Title: IFT27 (Intraflagellar transport protein 27) in Chlamydomonas reinhardtii [A8HN58]

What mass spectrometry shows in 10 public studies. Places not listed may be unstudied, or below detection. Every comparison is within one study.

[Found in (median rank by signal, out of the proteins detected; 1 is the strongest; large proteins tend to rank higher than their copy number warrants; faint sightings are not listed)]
- cultured cells: no. 1500 of 3500 (7 studies, 590 to 2800)

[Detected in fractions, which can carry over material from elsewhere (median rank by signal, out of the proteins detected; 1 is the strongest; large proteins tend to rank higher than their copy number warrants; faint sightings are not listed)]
- flagella, membrane and matrix: no. 140 of 560 (1 study)
- cilia: no. 280 of 1000 (2 studies, 270 to 280)